**Caenorhabditis elegans 3'-5' exonuclease domain-containing protein (CELE_Y57A10A.13)**

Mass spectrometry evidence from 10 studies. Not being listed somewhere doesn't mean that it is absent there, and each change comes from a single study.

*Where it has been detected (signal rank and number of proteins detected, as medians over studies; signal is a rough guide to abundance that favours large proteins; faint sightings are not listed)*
whole animal — #2700 of 6000 (1 study)
young adult — #2800 of 5200 (2 studies, 2600 to 2900)
whole organism — #2800 of 4900 (2 studies, 2700 to 2900)
whole body — #3200 of 5100 (3 studies, 1800 to 3400)

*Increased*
ncl-1 RNAi vs control RNAi at adult day 6 [whole adult Caenorhabditis elegans worms fed E. coli HT115]: 1.8× (n=5)
ncl-1 RNAi vs control RNAi at adult day 12 [whole adult Caenorhabditis elegans worms fed E. coli HT115]: 1.6× (n=5)

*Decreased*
added Sip1 vs no added chaperone [soluble fraction of lysate from non-synchronized hsp-17 deletion Caenorhabditis elegans heated at 37 °C]: 1.7× (n=4)

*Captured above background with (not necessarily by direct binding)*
anti-Lys48-linked polyubiquitin IP vs anti-FLAG control IP [immunoprecipitates from wild-type Caenorhabditis elegans at day 5 of adulthood]: quantified only in K48 polyUb IP (n=3)
UV-crosslinked vs non-crosslinked oligo(dT) capture, vhl-1(ok161) mutant [oligo(dT) pull-downs from young adult vhl-1(ok161) mutant Caenorhabditis elegans worms]: 7× (n=2)